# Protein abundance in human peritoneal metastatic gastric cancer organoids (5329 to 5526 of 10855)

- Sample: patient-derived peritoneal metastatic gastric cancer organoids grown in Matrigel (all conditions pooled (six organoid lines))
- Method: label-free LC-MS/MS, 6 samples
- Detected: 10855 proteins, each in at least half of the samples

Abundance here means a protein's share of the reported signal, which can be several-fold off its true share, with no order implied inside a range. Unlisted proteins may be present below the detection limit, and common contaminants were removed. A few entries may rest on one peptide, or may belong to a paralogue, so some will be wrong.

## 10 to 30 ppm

| gene name | description |
| --- | --- |
| ABCB10 | ATP-binding cassette sub-family B member 10, mitochondrial |
| ABCB6 | ATP-binding cassette sub-family B member 6 |
| ABO | Histo-blood group ABO system transferase |
| AFF4 | AF4/FMR2 family member 4 |
| AKT1S1 | Proline-rich AKT1 substrate 1 |
| ANKMY2 | Ankyrin repeat and MYND domain-containing protein 2 |
| ANKRD30B | Ankyrin repeat domain-containing protein 30B |
| ANPEP | Aminopeptidase N |
| ARHGEF11 | Rho guanine nucleotide exchange factor 11 |
| ARHGEF5 | Rho guanine nucleotide exchange factor 5 |
| ARID1B | AT-rich interactive domain-containing protein 1B |
| ARID2 | AT-rich interactive domain-containing protein 2 |
| ATM | Serine-protein kinase ATM |
| ATP6V1F | V-type proton ATPase subunit F |
| ATRN | Attractin |
| BCL2L15 | Bcl-2-like protein 15 |
| BCL7C | B-cell CLL/lymphoma 7 protein family member C |
| BLOC1S2 | Biogenesis of lysosome-related organelles complex 1 subunit 2 |
| BORCS6 | BLOC-1-related complex subunit 6 |
| C2orf72 | Uncharacterized protein C2orf72 |
| C6orf89 | Bombesin receptor-activated protein C6orf89 |
| C9orf78 | Splicing factor C9orf78 |
| CAAP1 | Caspase activity and apoptosis inhibitor 1 |
| CARD6 | Caspase recruitment domain-containing protein 6 |
| CARNMT1 | Carnosine N-methyltransferase |
| CCNH | Cyclin-H |
| CCNL1 | Cyclin-L1 |
| CCNYL1 | Cyclin-Y-like protein 1 |
| CD68 | Macrosialin |
| CD82 | CD82 antigen |
| CDC20 | Cell division cycle protein 20 homolog |
| CDHR5 | Cadherin-related family member 5 |
| CGGBP1 | CGG triplet repeat-binding protein 1 |
| CHCHD10 | Coiled-coil-helix-coiled-coil-helix domain-containing protein 10, mitochondrial |
| CHEK2 | Serine/threonine-protein kinase Chk2 |
| CKS1B | Cyclin-dependent kinases regulatory subunit 1 |
| CLCN5 | H(+)/Cl(-) exchange transporter 5 |
| CLEC3B | Tetranectin |
| CNOT11 | CCR4-NOT transcription complex subunit 11 |
| CNOT6 | CCR4-NOT transcription complex subunit 6 |
| CPEB4 | Cytoplasmic polyadenylation element-binding protein 4 |
| CRYBG2 | Beta/gamma crystallin domain-containing protein 2 |
| DAB2IP | Disabled homolog 2-interacting protein |
| DAPK3 | Death-associated protein kinase 3 |
| DNAJB14 | DnaJ homolog subfamily B member 14 |
| DOCK1 | Dedicator of cytokinesis protein 1 |
| DOLPP1 | Dolichyldiphosphatase 1 |
| DUS3L | tRNA-dihydrouridine(47) synthase [NAD(P)(+)]-like |
| EFR3B | Protein EFR3 homolog B |
| ELF1 | ETS-related transcription factor Elf-1 |
| ELL | RNA polymerase II elongation factor ELL |
| ELMO2 | Engulfment and cell motility protein 2 |
| ENPEP | Glutamyl aminopeptidase |
| ETNK1 | Ethanolamine kinase 1 |
| FAM83D | Protein FAM83D |
| FCHO2 | F-BAR domain only protein 2 |
| FERMT2 | Fermitin family homolog 2 |
| FERMT3 | Fermitin family homolog 3 |
| FGD3 | FYVE, RhoGEF and PH domain-containing protein 3 |
| FITM2 | Acyl-coenzyme A diphosphatase FITM2 |
| FTO | Alpha-ketoglutarate-dependent dioxygenase FTO |
| GNAI1 | Guanine nucleotide-binding protein G(i) subunit alpha-1 |
| GNB1L | Guanine nucleotide-binding protein subunit beta-like protein 1 |
| GPAT4 | Glycerol-3-phosphate acyltransferase 4 |
| GPATCH8 | G patch domain-containing protein 8 |
| GPR180 | Integral membrane protein GPR180 |
| GPX8 | Probable glutathione peroxidase 8 |
| HIRA | Protein HIRA |
| HMGN3 | High mobility group nucleosome-binding domain-containing protein 3 |
| HOOK2 | Protein Hook homolog 2 |
| HSPA1L | Heat shock 70 kDa protein 1-like |
| HTT | Huntingtin |
| IFIT1 | Antiviral innate immune response effector IFIT1 |
| IFRD2 | Interferon-related developmental regulator 2 |
| IFT122 | Intraflagellar transport protein 122 homolog |
| INAVA | Innate immunity activator protein |
| INTS7 | Integrator complex subunit 7 |
| IRAK1 | Interleukin-1 receptor-associated kinase 1 |
| IRF2 | Interferon regulatory factor 2 |
| ISCA2 | Iron-sulfur cluster assembly 2 homolog, mitochondrial |
| JMY | Junction-mediating and -regulatory protein |
| KDM5B | Lysine-specific demethylase 5B |
| KLK8 | Kallikrein-8 |
| KRTCAP3 | Keratinocyte-associated protein 3 |
| LAPTM4B | Lysosomal-associated transmembrane protein 4B |
| LMBRD1 | Lysosomal cobalamin transport escort protein LMBD1 |
| LPGAT1 | Acyl-CoA:lysophosphatidylglycerol acyltransferase 1 |
| LZTFL1 | Leucine zipper transcription factor-like protein 1 |
| MADD | MAP kinase-activating death domain protein |
| MAGEB2 | Melanoma-associated antigen B2 |
| MAP4K5 | Mitogen-activated protein kinase kinase kinase kinase 5 |
| MBD3 | Methyl-CpG-binding domain protein 3 |
| MCM3AP | Germinal-center associated nuclear protein |
| MFSD6 | Major facilitator superfamily domain-containing protein 6 |
| MIER1 | Mesoderm induction early response protein 1 |
| MINDY1 | Ubiquitin carboxyl-terminal hydrolase MINDY-1 |
| MMP7 | Matrilysin |
| MOB3A | MOB kinase activator 3A |
| MRPL52 | Large ribosomal subunit protein mL52 |
| MTERF3 | Transcription termination factor 3, mitochondrial |
| MTHFR | Methylenetetrahydrofolate reductase (NADPH) |
| NAA16 | N-alpha-acetyltransferase 16, NatA auxiliary subunit |
| NAA30 | N-alpha-acetyltransferase 30 |
| NCBP2AS2 | Protein NCBP2AS2 |
| NCOA3 | Nuclear receptor coactivator 3 |
| NCOR2 | Nuclear receptor corepressor 2 |
| NDRG2 | Protein NDRG2 |
| NOS1AP | Carboxyl-terminal PDZ ligand of neuronal nitric oxide synthase protein |
| NPHP1 | Nephrocystin-1 |
| OGFOD1 | Prolyl 3-hydroxylase OGFOD1 |
| OGFOD3 | 2-oxoglutarate and iron-dependent oxygenase domain-containing protein 3 |
| OPTN | Optineurin |
| OSBPL10 | Oxysterol-binding protein-related protein 10 |
| OSTM1 | Osteopetrosis-associated transmembrane protein 1 |
| OTUD4 | OTU domain-containing protein 4 |
| PAFAH2 | Platelet-activating factor acetylhydrolase 2, cytoplasmic |
| PALS2 | Protein PALS2 |
| PARL | Presenilin-associated rhomboid-like protein, mitochondrial |
| PCDHB2 | Protocadherin beta-2 |
| PEX5 | Peroxisomal targeting signal 1 receptor |
| PHF8 | Histone lysine demethylase PHF8 |
| PIGA | Phosphatidylinositol N-acetylglucosaminyltransferase subunit A |
| PIK3AP1 | Phosphoinositide 3-kinase adapter protein 1 |
| PIK3R1 | Phosphatidylinositol 3-kinase regulatory subunit alpha |
| PNPLA2 | Patatin-like phospholipase domain-containing protein 2 |
| POFUT2 | GDP-fucose protein O-fucosyltransferase 2 |
| POMGNT1 | Protein O-linked-mannose beta-1,2-N-acetylglucosaminyltransferase 1 |
| PPIP5K2 | Inositol hexakisphosphate and diphosphoinositol-pentakisphosphate kinase 2 |
| PUM2 | Pumilio homolog 2 |
| RAB20 | Ras-related protein Rab-20 |
| RABEP1 | Rab GTPase-binding effector protein 1 |
| RABGEF1 | Rab5 GDP/GTP exchange factor |
| RALGAPA2 | Ral GTPase-activating protein subunit alpha-2 |
| RASA1 | Ras GTPase-activating protein 1 |
| RBM5 | RNA-binding protein 5 |
| RBMS1 | RNA-binding motif, single-stranded-interacting protein 1 |
| REL | Proto-oncogene c-Rel |
| RIN1 | Ras and Rab interactor 1 |
| RNASEH2B | Ribonuclease H2 subunit B |
| RNASEH2C | Ribonuclease H2 subunit C |
| RNF167 | E3 ubiquitin-protein ligase RNF167 |
| RPTOR | Regulatory-associated protein of mTOR |
| RWDD1 | RWD domain-containing protein 1 |
| SETD7 | Histone-lysine N-methyltransferase SETD7 |
| SGSM2 | Small G protein signaling modulator 2 |
| SHKBP1 | SH3KBP1-binding protein 1 |
| SHOC1 | Protein shortage in chiasmata 1 ortholog |
| SLC15A4 | Solute carrier family 15 member 4 |
| SLC25A16 | Solute carrier family 25 member 16 |
| SLC2A10 | Solute carrier family 2, facilitated glucose transporter member 10 |
| SLC30A5 | Proton-coupled zinc antiporter SLC30A5 |
| SLC5A6 | Sodium-dependent multivitamin transporter |
| SLFN13 | Schlafen family member 13 |
| SMARCAD1 | SWI/SNF-related matrix-associated actin-dependent regulator of chromatin subfamily A containing DEAD/H box 1 |
| SMG8 | Nonsense-mediated mRNA decay factor SMG8 |
| SMG9 | Nonsense-mediated mRNA decay factor SMG9 |
| SOS1 | Son of sevenless homolog 1 |
| SOX9 | Transcription factor SOX-9 |
| SPATA20 | Spermatogenesis-associated protein 20 |
| SPEN | Msx2-interacting protein |
| SPP2 | Secreted phosphoprotein 24 |
| SRA1 | Steroid receptor RNA activator 1 |
| SULF2 | Extracellular sulfatase Sulf-2 |
| SZRD1 | SUZ RNA-binding domain-containing |
| TAF2 | Transcription initiation factor TFIID subunit 2 |
| TBP | TATA-box-binding protein |
| TBXAS1 | Thromboxane-A synthase |
| TC2N | Tandem C2 domains nuclear protein |
| TCHH | Trichohyalin |
| TESMIN | Tesmin |
| TGFBRAP1 | Transforming growth factor-beta receptor-associated protein 1 |
| TJAP1 | Tight junction-associated protein 1 |
| TMEM135 | Transmembrane protein 135 |
| TMEM263 | Transmembrane protein 263 |
| TOR2A |  |
| TRAPPC6B | Trafficking protein particle complex subunit 6B |
| TRDN | Triadin |
| TTC27 | Tetratricopeptide repeat protein 27 |
| TTI1 | TELO2-interacting protein 1 homolog |
| UBAC1 | Ubiquitin-associated domain-containing protein 1 |
| UBE2D2 | Ubiquitin-conjugating enzyme E2 D2 |
| UBE2Q1 | Ubiquitin-conjugating enzyme E2 Q1 |
| UCKL1 | Uridine-cytidine kinase-like 1 |
| URB1 | Nucleolar pre-ribosomal-associated protein 1 |
| URM1 | Ubiquitin-related modifier 1 |
| USP20 | Ubiquitin carboxyl-terminal hydrolase 20 |
| ZC3H4 | Zinc finger CCCH domain-containing protein 4 |
| ZFTRAF1 | Zinc finger TRAF-type-containing protein 1 |
| ZMYM4 | Zinc finger MYM-type protein 4 |
| ZNF121 | Zinc finger protein 121 |
| ZNF346 | Zinc finger protein 346 |
| ZNF428 | Zinc finger protein 428 |
| ZNF593 | Zinc finger protein 593 |
| ZNF687 | Zinc finger protein 687 |
| ZNF691 | Zinc finger protein 691 |
| ZNF845 | Zinc finger protein 845 |
| ZNG1B | Zinc-regulated GTPase metalloprotein activator 1B |
| ZNHIT2 | Zinc finger HIT domain-containing protein 2 |